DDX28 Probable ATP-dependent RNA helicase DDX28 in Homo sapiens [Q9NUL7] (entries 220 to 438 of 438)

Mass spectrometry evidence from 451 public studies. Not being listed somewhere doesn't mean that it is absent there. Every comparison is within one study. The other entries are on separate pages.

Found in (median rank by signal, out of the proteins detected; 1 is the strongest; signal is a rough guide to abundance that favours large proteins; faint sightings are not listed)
peripheral blood leukemia cells | no. 3600 of 5800 (1 study)
low-grade serous ovarian carcinoma cell lines | no. 3500 of 5500 (1 study)
A549-ACE2 cells (Homo sapiens with Severe acute respiratory syndrome coronavirus 2) | no. 3600 of 5700 (3 studies, 3100 to 3900)
Kasumi-1 cells | no. 3600 of 5900 (1 study)
mobilized peripheral blood CD34+ cells | no. 4300 of 8300 (1 study)
SW480 cells | no. 4100 of 7400 (6 studies, 2400 to 5100)
PANC-1 cells | no. 4300 of 8200 (2 studies, 4100 to 4600)
CD34+ hematopoietic stem/progenitor cells | no. 4000 of 7000 (1 study)
breast tumor | no. 3600 of 5700 (2 studies, 2700 to 4600)
Ramos cells | no. 3900 of 6700 (2 studies, 3400 to 4400)
iPSC-derived macrophages | no. 4600 of 9100 (1 study)
AML cells | no. 3800 of 6200 (2 studies, 3200 to 4400)
DU145 cells | no. 3800 of 6200 (2 studies, 3700 to 4000)
umbilical vein endothelial cells | no. 3900 of 6500 (1 study)
Merkel cell carcinoma xenograft tumor (Homo sapiens with Mus musculus) | no. 5000 of 11000 (1 study)
mesangial cells | no. 4000 of 6800 (1 study)
RS4;11 cells | no. 3800 of 5800 (1 study)
KM12C cells | no. 4000 of 6800 (1 study)
iPSC-derived microglia | no. 4000 of 6500 (1 study)
A375 cells | no. 4400 of 8000 (5 studies, 3800 to 4700)
brain endothelial cells | no. 4600 of 8500 (1 study)
leukemic stem/progenitor cells | no. 4400 of 7800 (1 study)
NCI-H2030 cells | no. 3700 of 5600 (2 studies, 3200 to 4300)
kidney endothelial cells | no. 4600 of 8500 (1 study)
PC-3 cells | no. 4400 of 7500 (5 studies, 1700 to 5200)
glioma stem cells | no. 4600 of 8500 (2 studies, 3700 to 5500)
MM6 cells | no. 3900 of 5900 (1 study)
SET-2 cells | no. 3900 of 5900 (1 study)
T24 cells | no. 4500 of 7700 (2 studies, 3400 to 5500)
MFM223 and MDA-MB-231 cells | no. 4200 of 6900 (1 study)
aortic smooth muscle cells | no. 3700 of 5300 (1 study)
aortic endothelial cells | no. 4700 of 8600 (1 study)
HEL92.1.7 cells | no. 3900 of 5800 (1 study)
pancreatic neuroendocrine neoplasm | no. 4300 of 7000 (1 study)
fibroblasts (Homo sapiens with human cytomegalovirus) | no. 4100 of 6600 (1 study)
lung endothelial cells | no. 4700 of 8500 (1 study)
HEK293 Flp-In cells | no. 4700 of 8400 (1 study)
Huh7 cells (Homo sapiens with SARS coronavirus) | no. 4100 of 6500 (1 study)
breast | no. 4000 of 5900 (1 study)
kidney tubular epithelial cells | no. 5000 of 9200 (1 study)
KM12SM cells | no. 4300 of 6700 (1 study)
COR-L24 cells | no. 4800 of 8500 (1 study)
A549-ACE2 cells (Homo sapiens with Severe acute respiratory syndrome-related coronavirus) | no. 4000 of 5700 (1 study)
adrenal gland | no. 4200 of 6300 (1 study)
K029A cells | no. 4200 of 6300 (1 study)
LS174T cells | no. 4100 of 6000 (1 study)
MEG-01 cells | no. 4600 of 7400 (1 study)
QBI-293 cells | no. 4500 of 7000 (1 study)
microglia | no. 4600 of 7200 (1 study)
SKOV3-IP1 cells | no. 4300 of 6300 (1 study)
induced neurons | no. 4800 of 7600 (3 studies, 4000 to 5300)
ARPE-19 cells | no. 5000 of 8300 (1 study)
skin tumor | no. 4400 of 6500 (1 study)
fibroblasts | no. 4700 of 7200 (2 studies)
cardiac endothelial cells | no. 5100 of 8400 (1 study)
patient-derived tumoroids | no. 4500 of 6600 (1 study)
DAOY cells | no. 4700 of 7000 (1 study)
white matter | no. 4700 of 6900 (1 study)
LP-1 cells | no. 5100 of 8100 (1 study)
GAMG cells | no. 4900 of 7400 (1 study)
liver endothelial cells | no. 5200 of 8400 (1 study)
iPSC-derived cardiac cells | no. 4700 of 6800 (1 study)
HUVEC | no. 5400 of 8900 (2 studies)
Ewing sarcoma cells | no. 4900 of 7300 (1 study)
IMR-90 cells | no. 5000 of 7500 (1 study)
blood outgrowth endothelial cells | no. 5300 of 8300 (1 study)
LPS141 cells | no. 5300 of 8200 (1 study)
Flp-In 293 cells | no. 5200 of 7700 (1 study)
HFFF-TERT fibroblasts (Homo sapiens with human cytomegalovirus) | no. 5100 of 7300 (1 study)
trophectoderm-like cells | no. 5600 of 8600 (1 study)

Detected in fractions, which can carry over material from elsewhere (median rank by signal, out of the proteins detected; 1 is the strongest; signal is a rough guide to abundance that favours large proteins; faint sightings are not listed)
K562 cells, mitochondria | no. 400 of 3100 (1 study)
U2OS cells, mitochondria | no. 450 of 2100 (1 study)
HEK293 cells, mitochondria | no. 530 of 2700 (5 studies, 240 to 1500)
SH-SY5Y cells, mitochondria | no. 660 of 3000 (1 study)
K562 cells, mitochondria soluble fraction | no. 630 of 2200 (1 study)
PC-3 cells, membranes | no. 1100 of 4600 (1 study)
HEK293T cells, mitochondria | no. 820 of 2800 (1 study)

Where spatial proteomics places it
mitochondrion | U2OS cells, Flp-In 293 cells, MRC-5 cells, fibroblasts, liver, HEK293 cells, SGBS adipocytes, THP-1 cells, iNeurons, A549 cells

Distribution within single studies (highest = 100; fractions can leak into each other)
HCC2157 cells 100, BT-549 cells 69, HCC1599 cells 65, MDA-MB-453 cells 63, down to SUM185PE cells 48
HL-60 cells 100, SD-1 cells 69, PLB-985 cells 67, KG-1a cells 66, down to UT-7 cells 20
KYSE-270 cells 100, SU.86.86 cells 91, TT cells 40, COR-L24 cells 16
HepG2 cells 100, Hep3B cells 62, PLC/PRF/5 cells 57, HuH-1 cells 48, down to SNU-387 cells 21
SK-MEL-147 cells 100, BLM cells 99, K562 cells 99, NCI-H2030 cells 98, down to MCF7 cells 48
Panc 10.05 cells 100, AsPC-1 cells 81, MIA PaCa-2 cells 67, HPAC cells 42, down to SW1990 cells 23
HepG2 cells 100, PH5CM-LTb1 cells 67, PH5CH-LTm cells 62, Hep3B cells 62, down to SNU-387 cells 21
fractions of HEK293T cells: whole 100, microsomes 32, SEC61b-positive ER membrane vesicles 27
fractions of MDA-MB-231 cells: motile vesicles 100, large extracellular vesicles 83, blebbisomes 53, small extracellular vesicles 23

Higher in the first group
22Rv1 prostate cancer cells vs benign RWPE-1 cells, both in MEM — human 22Rv1 prostate cancer cells vs human RWPE-1 benign prostate epithelial cells — 2.6-fold (n=3)
EBV infection (2 days) vs uninfected — primary B cells isolated from human peripheral blood and cultured — 1.6-fold (n=3)
EBV infection (4 days) vs uninfected — primary B cells isolated from human peripheral blood and cultured — 1.8-fold (n=3)
EBV infection (7 days) vs uninfected — primary B cells isolated from human peripheral blood and cultured — 1.7-fold (n=3)
20 µM E2 vs untreated — human BT474 breast cancer cells — 2-fold (n=4)
TNFa-mix vs untreated — human Caco-2 cells — quantified only in TNFa-mix (n=6)
development group (neonates and infants) vs children and adults — brain microvessels isolated from post-mortem human cortex — 2.3-fold (n=10)
colorectal cancer tumor vs adjacent normal tissue — colon tissue from colorectal cancer patients — 1.7-fold (n=45)
STM METTL3 inhibitor vs DMSO — cultured human cells — 1.3-fold (n=4)
rosiglitazone vs solvent control — adipocytes differentiated in culture from stromal vascular fraction cells of human subcutaneous adipose tissue — 3-fold (n=7)
orthochromatic stage vs polychromatophilic stage — FACS-sorted erythroid cells from in vitro differentiation of human CD34+ hematopoietic stem and progenitor cells — 2.8-fold (n=4)
HA-tagged Orf9b expression vs mock, in TOM70 knockdown cells — human HEK293 cells grown on galactose medium — 1.5-fold (n=4)
alternative oxidase expression vs none, in COX4I1/COX4I2 knockout cells — human HEK293 cells — 15-fold (n=3, technical repeats)
MFN2-FLAG re-expression vs MFN2 knockout — human HEK293 cells — 1.8-fold (n=5)
chronic heat stress 39 °C for 1 day vs 37 °C, wild type — human HEK293T cells — 1.9-fold (n=3)
narciclasine (24 h) vs DMSO — human HMC3 microglial cells — 1.5-fold (n=3)
Torin2 (24 h) vs DMSO — human HMC3 microglial cells — 1.6-fold (n=3)
LNCaP prostate cancer cells vs benign RWPE-1 cells, both in MEM — human LNCaP prostate cancer cells vs human RWPE-1 benign prostate epithelial cells — 3-fold (n=3)
rosiglitazone vs DMSO (4 days) — in vitro differentiated human SGBS adipocytes — 1.6-fold (n=4)
SW620 vs SW480 cells — human SW620 colorectal adenocarcinoma cells vs human SW480 colorectal adenocarcinoma cells — 1.7-fold (n=3)
temozolomide for 6 days vs untreated — human U251 glioblastoma cells under continuous temozolomide treatment — 1.8-fold (n=5)
H2O2 (60 min) vs untreated — chromatin fraction of human U2OS cells — 3.2-fold (n=4)

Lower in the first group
PeS-9 (4 µM, 48 h) vs DMSO vehicle — human 22Rv1 prostate cancer cells — 2.4-fold (n=3)
gemcitabine (20 nM, 24 h) vs untreated — human A375 melanoma cells — 1.7-fold (n=3)
PR8 wild-type influenza A virus infection vs mock — human A549 cells — 1.6-fold (n=6)
3D culture vs 2D adherent culture, control shGFP cells — human A673 Ewing sarcoma cells — 1.4-fold (n=3)
3D culture vs 2D culture — human C3A hepatocellular carcinoma cells — 2-fold (n=3)
IMT1 (24 h) vs untreated — cultured human cancer cells — 2.2-fold (n=5)
day 25 vs day 0 of differentiation — human cerebral organoids derived from stem cells — 1.9-fold (n=4)
day 43 vs day 0 of differentiation — human cerebral organoids derived from stem cells — 2.7-fold (n=4)
day 70 vs day 0 of differentiation — human cerebral organoids derived from stem cells — 3.7-fold (n=4)
day 120 vs day 0 of differentiation — human cerebral organoids derived from stem cells — 4.2-fold (n=4)
differentiated cells vs stem cells — differentiated epithelial cells of human colon organoids grown in vitro vs stem cells of human colon organoids grown in vitro — 1.8-fold (n=3)
cortical organoids (IDMA medium) vs undifferentiated iPSCs — 10-week cortical organoids differentiated from human induced pluripotent stem cells vs human induced pluripotent stem cells (UCLiOO017-A-1 line) — quantified only in iPSC (n=3)
covalent PIN1 inhibitor CL41 vs DMSO — cultured human cells — 1.3-fold (n=2)
FBL knockdown vs scrambled control, 48 h — cultured human cells — 1.3-fold (n=3)
FBL knockdown vs scrambled control, 96 h — cultured human cells — 1.4-fold (n=3)
GC7 vs untreated — human DU145 prostate cancer cells — 1.7-fold (n=3)
heat shock vs control — crude chromatin fraction of human HEK293 cells — 2.2-fold (n=3)
heat shock followed by recovery vs control — crude chromatin fraction of human HEK293 cells — 2.1-fold (n=3)
MFN2 knockout vs wild type — human HEK293 cells — 2-fold (n=5)
ATP5F1B knockout vs wild type — human HEK293 cells — 3.6-fold (n=3)
SDHA knockout vs control — human HEK293 cells — 2.5-fold (n=3)
doxycycline-induced SPG7 E409Q vs uninduced (DMSO) — human HEK cells with inducible His-tagged SPG7 — 1.5-fold (n=5)
chronic heat stress 39 °C for 1 day vs 37 °C, Hsp90α knockout — human HEK293T cells — 4.7-fold (n=3)
chronic heat stress 39 °C for 4 days vs 37 °C, Hsp90α knockout — human HEK293T cells — 2-fold (n=3)
chronic heat stress 39 °C for 1 day vs 37 °C, Hsp90β knockout — human HEK293T cells — 3.4-fold (n=3)
chronic heat stress 39 °C for 4 days vs 37 °C, Hsp90β knockout — human HEK293T cells — 2.2-fold (n=3)
DMAC1 knockout vs wild type — human HEK293T cells — 1.7-fold (n=3)
14 days on 2D polystyrene vs day 0 — CD34-positive hematopoietic stem cells from mobilized peripheral blood of healthy donors, expanded in vitro — 5.1-fold (n=4)
14 days on 3D PDMS scaffolds vs day 0 — CD34-positive hematopoietic stem cells from mobilized peripheral blood of healthy donors, expanded in vitro — 5-fold (n=4)
elesclomol with CuCl2 vs vehicle (DMSO) — human HT-1080 fibrosarcoma cells — 2-fold (n=3)
hydrogen peroxide (2 h, lysed 24 h later) vs untreated — proliferative early-passage human IMR90 lung fibroblasts — 2.1-fold (n=3)
induced hepatocytes vs iPSCs, both control — induced hepatocytes differentiated from human iPSCs in culture vs human induced pluripotent stem cells — 3.8-fold (n=5)
Ngn2-induced neurons (18 days) vs hiPSCs — human hiPSC-derived Ngn2-induced neurons vs human hiPSCs — 3.5-fold (n=2)
day 1 vs day 0 of neuronal differentiation — H9 human embryonic stem cells differentiating into induced neurons by NGN2 induction — 1.4-fold (n=2)
day 2 vs day 0 of neuronal differentiation — H9 human embryonic stem cells differentiating into induced neurons by NGN2 induction — 1.6-fold (n=2)
day 4 vs day 0 of neuronal differentiation — H9 human embryonic stem cells differentiating into induced neurons by NGN2 induction — 1.9-fold (n=2)
day 6 vs day 0 of neuronal differentiation — H9 human embryonic stem cells differentiating into induced neurons by NGN2 induction — 2.5-fold (n=2); this study has 3 more such comparisons
day 7 of neuronal induction vs undifferentiated iPSCs — human iPSC-derived cells carrying doxycycline-inducible NGN2, cultured feeder-free — 2.2-fold (n=3)
day 14 of neuronal induction vs undifferentiated iPSCs — human iPSC-derived cells carrying doxycycline-inducible NGN2, cultured feeder-free — 1.8-fold (n=3)
Crohn's disease vs healthy control — intestinal biopsies (ileum or colon) from newly diagnosed, treatment-naive patients and healthy controls — 2.4-fold (n=67)
day 17 of differentiation vs day 0 — human induced pluripotent stem cells differentiated into keratinocytes in culture — 2-fold (n=5)
LPS (24 h) vs unstimulated — human iPSC-derived macrophages (KOLF2 line) differentiated in culture — 2-fold (n=3)
day 7 of neuronal differentiation vs undifferentiated iPSCs — human KOLF2.1J iPSCs differentiated into neurons in culture — 2.1-fold (n=5)
day 10 of neuronal differentiation vs undifferentiated iPSCs — human KOLF2.1J iPSCs differentiated into neurons in culture — 3.1-fold (n=5)
day 14 of neuronal differentiation vs undifferentiated iPSCs — human KOLF2.1J iPSCs differentiated into neurons in culture — 3.5-fold (n=5)
day 21 of neuronal differentiation vs undifferentiated iPSCs — human KOLF2.1J iPSCs differentiated into neurons in culture — 3.3-fold (n=5)
day 28 of neuronal differentiation vs undifferentiated iPSCs — human KOLF2.1J iPSCs differentiated into neurons in culture — 3.7-fold (n=5)
day 7 of differentiation vs day 0 iPSCs — human Ff-I01 iPSCs differentiated into hepatocyte-like cells in 2D culture — 1.7-fold (n=3)
day 9 of differentiation vs day 0 iPSCs — human Ff-I01 iPSCs differentiated into hepatocyte-like cells in 2D culture — 1.6-fold (n=3)
day 21 of differentiation vs day 0 iPSCs — human Ff-I01 iPSCs differentiated into hepatocyte-like cells in 2D culture — 1.7-fold (n=3)
10 nM R1881 vs ethanol vehicle — human LNCaP cells grown in charcoal-stripped serum medium — 1.5-fold (n=3)
GC7 vs untreated — human LNCaP prostate cancer cells — 2.2-fold (n=3)
TGF-β1 (10 days) vs untreated — human MCF10A cells — 1.5-fold (n=2)
long-term estrogen-deprived (LTED) cells in their own estrogen-free medium vs parental cells in normal medium — human MCF7 breast cancer cells — 1.6-fold (n=3)
long-term estrogen deprivation vs parental regular medium — human MCF7 breast cancer cells — 1.5-fold (n=3)
palbociclib (7 days) vs DMSO, in serum-containing medium — human MDA-MB-231 breast cancer cells — 1.4-fold (n=2)
palbociclib (7 days) vs DMSO, serum-free medium for the last 24 h — human MDA-MB-231 breast cancer cells — 1.4-fold (n=3)
TR-57 (150 nM, 48 h) vs DMSO vehicle — human MDA-MB-231 triple-negative breast cancer cells — quantified only in DMSO control (n=11)
5 uM brequinar (7 days) vs DMSO — human PaTu-8902 pancreatic cancer cells — 1.6-fold (n=3)
compound T (48 h) vs DMSO — human PC3 cells — 2.4-fold (n=3)
diclofenac (6 h) vs untreated — primary human hepatocytes in culture — 1.7-fold (n=3)
interleukin-6 plus diclofenac vs interleukin-6 alone (6 h) — primary human hepatocytes in culture — 1.6-fold (n=3)
STAU1 knockdown vs control — human RD embryonal rhabdomyosarcoma cells — 2.1-fold (n=3)
day 3 vs day 0 of neuronal induction, 2D culture — human ReNcell neural stem cells differentiated into neurons — 2.1-fold (n=2)
day 8 vs day 0 of neuronal induction, 2D culture — human ReNcell neural stem cells differentiated into neurons — 2.3-fold (n=2)
day 18 vs day 0 of neuronal induction, 2D culture — human ReNcell neural stem cells differentiated into neurons — 1.4-fold (n=2)
day 3 vs day 0 of neuronal induction, 3D culture — human ReNcell neural stem cells differentiated into neurons — 1.6-fold (n=2); this study has 2 more such comparisons
CTCF degradation by IAA (48 h) vs untreated — human SEM B-cell acute lymphoblastic leukemia cells carrying an auxin-inducible degron on CTCF — 1.5-fold (n=3)
10 µM TBBPA vs DMSO (8 days) — in vitro differentiated human SGBS adipocytes — 3-fold (n=4)
differentiation for 10 days vs undifferentiated, wild type — human SH-SY5Y neuroblastoma cells — 1.9-fold (n=3)
3D culture vs 2D culture — human SK-HEP-1 hepatocellular carcinoma cells — 2.8-fold (n=4)
500 nM decitabine vs untreated — human SKOV3-IP1 ovarian cancer cells — 1.5-fold (n=3)
hypoxia vs normoxia, both at pH 7.4 — human SW1222 colorectal cancer cells — 2.4-fold (n=3)
hypoxia vs normoxia, both at pH 6.4 — human SW1222 colorectal cancer cells — 2.4-fold (n=3)
DON vs untreated — human U1 promonocytic cells latently infected with HIV-1 — 1.7-fold (n=3)
DON plus prostratin vs untreated — human U1 promonocytic cells latently infected with HIV-1 — 1.7-fold (n=3)
DON plus prostratin vs untreated — human U937 promonocytic cells — 1.4-fold (n=3)
aging vs control — human WI-38 fibroblast cells — 2.4-fold

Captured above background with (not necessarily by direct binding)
NCAP-GFP-His pull-down vs GFP-His alone, both untreated — anti-His pull-downs from human A549 lung carcinoma cells transfected with GFP-His-tagged constructs — 2.4-fold (n=3)
LNA phosphorothioate SSO pull-down vs beads alone — streptavidin bead pull-downs from lysates of differentiated human KM571 muscle cells — quantified only in LNA SSO (n=3)
2'MOE phosphorothioate SSO pull-down vs beads alone — streptavidin bead pull-downs from lysates of differentiated human KM571 muscle cells — quantified only in 2'MOE SSO (n=3)
tcDNA phosphorothioate SSO pull-down vs beads alone — streptavidin bead pull-downs from lysates of differentiated human KM571 muscle cells — quantified only in tcDNA SSO (n=3)
tcDNA TSB-C1 pull-down vs beads alone — streptavidin bead pull-downs from lysates of differentiated human KM571 muscle cells — quantified only in tcDNA TSB-C1 (n=3)
ADAR1 p110 wild-type bait vs GFP control bait, no interferon — tagged-bait pull-downs from human Flp-In T-REx 293 cells — 14-fold (n=3)
ADAR1 p150 wild-type bait vs GFP control bait, no interferon — tagged-bait pull-downs from human Flp-In T-REx 293 cells — 6.8-fold (n=2)
ADAR1 p110 wild-type bait vs GFP control bait, interferon treated — tagged-bait pull-downs from human Flp-In T-REx 293 cells — 14-fold (n=3)
ADAR1 p150 wild-type bait vs GFP control bait, interferon treated — tagged-bait pull-downs from human Flp-In T-REx 293 cells — 7.2-fold (n=3)
SH-SZT2 pull-down (starved) vs SH-GFP pull-down — anti-Strep pull-downs from human HEK293 Flp-In T-REx cells inducibly expressing SH-tagged bait — 7.9-fold (n=6)
GTPBP8-BirA* vs mitochondrial targeting sequence-BirA* control — streptavidin pull-downs of biotinylated proteins from mitochondria of human HEK293 Flp-In T-REx cells expressing BirA* fusions — 9-fold (n=3)
GTPBP8 S124A-BirA* vs mitochondrial targeting sequence-BirA* control — streptavidin pull-downs of biotinylated proteins from mitochondria of human HEK293 Flp-In T-REx cells expressing BirA* fusions — 6.9-fold (n=3)
NDUFAB1-FLAG pull-down vs wild-type control pull-down — anti-FLAG pull-downs from human HEK293T cells — 5.3-fold (n=3)
P525L eGFP-FUS co-IP vs FLAG-eGFP control co-IP — anti-GFP co-IPs from human HEK293T cells expressing eGFP-tagged proteins — quantified only in P525L FUS (n=3)
H1.2 pull-down vs beads only — Strep-tag pull-downs from human HEK293T cell lysate with recombinant H1.2 bait vs Strep-tag pull-downs from human HEK293T cell lysate with no bait protein — quantified only in H1.2 wild-type (n=3)
Af1521 beads vs empty beads, with wild-type PARP14 expressed — Af1521 macrodomain pull-downs from human HEK293T cells expressing YFP-PARP14 vs empty control-bead pull-downs from human HEK293T cells expressing YFP-PARP14 — 59-fold (n=5, technical repeats)
Af1521 beads vs empty beads, with macrodomain 1 mutant PARP14 expressed — Af1521 macrodomain pull-downs from human HEK293T cells expressing YFP-PARP14 vs empty control-bead pull-downs from human HEK293T cells expressing YFP-PARP14 — 32-fold (n=5, technical repeats)
HA-tagged IGF2BP2 pull-down vs empty-vector control pull-down, mock-infected — anti-HA pull-downs from human Huh7.5 hepatoma cells — quantified only in IGF2BP2 mock (n=5)
FLAG-CT45 pull-down vs FLAG alone — anti-FLAG pull-downs from human OVCAR5 cells — quantified only in FLAG-CT45 (n=3)
HA-NPHP4 S862N pull-down vs HA-GFP alone — anti-HA pull-downs from human SK-N-BE2 neuroblastoma cells expressing HA-tagged proteins — 2-fold (n=4)

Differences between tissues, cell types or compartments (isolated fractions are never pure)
membrane/organelle fraction vs cytosol, resting cells — Homo sapiens CD4+ T cells — 3.9-fold higher (n=3)
fibroblasts vs iPSCs — Homo sapiens — 2.2-fold lower (n=3)
foreskin fibroblasts vs H9 embryonic stem cells — Homo sapiens — 1.3-fold lower (n=3)
foreskin fibroblasts vs HS980 embryonic stem cells — Homo sapiens — 1.7-fold lower (n=3)
microsomes vs cell lysate — human HEK293T cells expressing cleavable epitope-tagged SEC61b — 2.7-fold lower (n=3)
HepG2 cells vs PH5CH hepatocytes — Homo sapiens — 2.1-fold higher (n=3)
MoVes vs small EVs — extracellular vesicles from human MDA-MB-231 breast cancer cells — 4.4-fold higher (n=3)
nucleus vs whole cell input — human neural stem cells — 2-fold lower (n=4)
nucleus vs cytosol — human neural stem cells — 1.8-fold lower (n=4)

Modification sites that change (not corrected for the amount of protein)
K386 acetylation (Q9NUL7): HDAC3 knockout with catalytically inactive HDAC3 vs wild type — human HAP1 cells — 1.4-fold lower (n=3)
S524 phosphorylation (Q9NUL7): cisplatin for 24 h vs untreated, V5 control cells — human OVCAR5 ovarian cancer cells — 3.4-fold lower (n=4)
S524 phosphorylation (Q9NUL7): cisplatin for 24 h vs untreated, V5-CT45 cells — human OVCAR5 ovarian cancer cells — 6.1-fold lower (n=4)